== Profilin (PFN1) in Felis catus ==

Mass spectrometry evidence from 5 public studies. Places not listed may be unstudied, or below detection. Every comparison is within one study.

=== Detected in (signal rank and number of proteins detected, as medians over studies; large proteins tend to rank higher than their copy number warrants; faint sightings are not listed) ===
oocytes [#68 of 3200 (1 study)]
brain [#170 of 1300 (1 study)]
renal medulla [#290 of 2400 (1 study)]
blood serum [#230 of 1600 (1 study)]
renal cortex [#340 of 2600 (1 study)]
connective tissue [#610 of 1800 (1 study)]
skeletal muscle [#1300 of 2100 (1 study)]